== Drosophila melanogaster Mal-A6 Maltase A6, isoform C [A1Z7F1] ==

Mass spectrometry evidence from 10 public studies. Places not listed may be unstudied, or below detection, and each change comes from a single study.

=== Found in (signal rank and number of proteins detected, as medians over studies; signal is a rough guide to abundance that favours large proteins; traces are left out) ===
midgut; #130 of 1900 (2 studies, 38 to 220)
whole body; #980 of 3100 (3 studies, 890 to 1100)
larva; #2100 of 5100 (2 studies, 990 to 3300)
prepupa; #4000 of 6900 (1 study)
testis; #3800 of 5700 (1 study)

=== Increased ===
indirect flight muscles of adult Drosophila melanogaster; salm knockdown vs wild type: 1.6× (n=2)

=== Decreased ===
dissected guts of adult male Drosophila melanogaster; P. entomophila infection (6 h) vs uninfected: 2.2× (n=5)
dissected guts of adult male Drosophila melanogaster; P. entomophila infection (16 h) vs uninfected: 3.9× (n=5)
dissected guts of adult female Drosophila melanogaster; P. entomophila infection (16 h) vs uninfected: 5.5× (n=5)
whole third instar Drosophila melanogaster larvae; POLγ exonuclease-deficient mtDNA mutator vs tamas wild-type control: 1.9× (n=4)
Drosophila melanogaster prepupae; Lsp2 knockdown vs control: 1.8× (n=6)

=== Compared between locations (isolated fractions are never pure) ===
Drosophila melanogaster; jump muscle vs flight muscle: 1.5× lower (n=2)